## Uncharacterized protein (tag-281) in Caenorhabditis elegans

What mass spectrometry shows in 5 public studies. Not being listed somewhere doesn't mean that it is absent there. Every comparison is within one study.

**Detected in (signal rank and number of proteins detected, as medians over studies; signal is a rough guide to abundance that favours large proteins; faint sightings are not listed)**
gonad — rank 1700 of 2700 (1 study)
whole body — rank 2700 of 5100 (2 studies)
young adult — rank 3100 of 4900 (1 study)
whole animal — rank 3700 of 6000 (1 study)

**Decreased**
adult day 12 vs adult day 2, both control RNAi, in whole adult Caenorhabditis elegans worms fed E. coli HT115: 2.2-fold (n=5)